== Pseudomonas putida rpsK, Small ribosomal subunit protein uS11 ==

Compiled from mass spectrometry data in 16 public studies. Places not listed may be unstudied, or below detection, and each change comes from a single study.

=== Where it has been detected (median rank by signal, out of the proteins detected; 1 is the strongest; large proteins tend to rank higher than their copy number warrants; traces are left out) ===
- cultured cells — #120 of 2000 (16 studies, middle half 84 to 140)

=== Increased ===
- engineered Pseudomonas putida KT2440 strain grown in M9 minimal medium | p-coumarate added to D-alanine and L-malate vs D-alanine and L-malate alone | 1.7x (n=3)
- Pseudomonas putida KT2440 wild-type cells carrying plasmid pTE518 | 2 g/L isoprenol vs glucose | 1.6x (n=2)

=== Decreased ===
- cells of engineered Pseudomonas putida KT2440 strains | evolved strain LSM1 vs parental strain JE3692, both in high sugar mixture medium | 1.6x (n=4)
- Pseudomonas putida KT2440 isoprenol-producing CRISPRi strains | CRISPRi of PP_0813, PP_0814 vs control strain | 1.6x (n=3)
- Pseudomonas putida KT2440 isoprenol-producing CRISPRi strains | CRISPRi of PP_0813, PP_0815, PP_1317 vs control strain | 1.8x (n=3)
- Pseudomonas putida KT2440 CRISPRi strains engineered for isoprenol production | CRISPRi PP_0368+PP_0751+PP_0812+PP_0815 vs control strain | 1.7x (n=3)
- Pseudomonas putida KT2440 CRISPRi strains engineered for isoprenol production | CRISPRi PP_0368+PP_0751+PP_0812 vs control strain | 1.6x (n=3)
- Pseudomonas putida KT2440 CRISPRi strains engineered for isoprenol production | CRISPRi PP_0368+PP_0812+PP_0813+PP_0815 vs control strain | 1.6x (n=3)
- Pseudomonas putida KT2440 CRISPRi strains engineered for isoprenol production | CRISPRi PP_0812+PP_0813+PP_4189 vs control strain | 1.5x (n=3); this study has 3 more such comparisons